**Macaca fascicularis CENPV (Centromere protein V) [A0A2K5X763]**

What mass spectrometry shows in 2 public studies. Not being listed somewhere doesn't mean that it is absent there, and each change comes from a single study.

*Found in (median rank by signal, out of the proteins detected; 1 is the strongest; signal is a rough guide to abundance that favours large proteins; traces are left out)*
• cerebral cortex  no. 1500 of 5300 (1 study)
• spinal cord  no. 1600 of 5200 (1 study)
• liver  no. 2000 of 4300 (1 study)